# MRC1 (Mannose receptor C-type 1) in Felis catus

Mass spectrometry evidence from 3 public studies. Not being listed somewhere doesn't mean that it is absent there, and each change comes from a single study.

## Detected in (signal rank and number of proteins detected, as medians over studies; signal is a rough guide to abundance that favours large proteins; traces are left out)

- connective tissue — rank 590 of 1800 (1 study)
- renal medulla — rank 780 of 2400 (1 study)
- blood serum — rank 700 of 1600 (1 study)
- renal cortex — rank 1400 of 2600 (1 study)